Title: Dmel\CG1105, LD44267p, Drosophila melanogaster [Q9VI53]

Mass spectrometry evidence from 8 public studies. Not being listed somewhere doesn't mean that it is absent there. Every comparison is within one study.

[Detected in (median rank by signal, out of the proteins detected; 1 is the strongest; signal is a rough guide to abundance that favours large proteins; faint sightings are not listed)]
prepupa	rank 1200 of 6900 (1 study)
larva	rank 1500 of 5100 (2 studies, 1300 to 1800)
flight muscle	rank 1100 of 2200 (1 study)
head	rank 1700 of 5300 (3 studies, 1300 to 2000)
female reproductive tract	rank 960 of 1700 (1 study)
testis	rank 2900 of 5700 (1 study)

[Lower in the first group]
fat body of third instar Drosophila melanogaster larvae | POLγ exonuclease-deficient mtDNA mutator vs tamas wild-type control | 2.1× (n=4)